Theanine

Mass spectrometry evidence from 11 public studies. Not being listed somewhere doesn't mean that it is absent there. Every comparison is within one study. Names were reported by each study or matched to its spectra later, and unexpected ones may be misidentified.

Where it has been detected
blood serum (Homo sapiens); 2 studies
tea leaf (Camellia sinensis); 1 study
larva (Danio rerio); 1 study
feces (Homo sapiens); 1 study
saliva (Homo sapiens); 1 study
blood plasma (Homo sapiens); 1 study
urine (Homo sapiens); 1 study
HEK293T cells (Homo sapiens); 1 study
cerebral cortex (Rattus norvegicus); 1 study
feces (microbial community with Homo sapiens); 1 study